**Tc00.1047053506591.20 – U-box domain protein, putative in Trypanosoma cruzi**

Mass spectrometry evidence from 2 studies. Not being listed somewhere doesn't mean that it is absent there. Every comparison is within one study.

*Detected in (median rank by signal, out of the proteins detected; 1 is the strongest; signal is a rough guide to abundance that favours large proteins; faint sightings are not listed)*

- amastigotes [no. 970 of 4700 (1 study)]
- trypomastigotes [no. 1300 of 3400 (1 study)]
- cultured cells [no. 1000 of 1900 (1 study)]
- cultured cells [no. 1100 of 1900 (1 study)]
- epimastigotes [no. 3000 of 7500 (1 study)]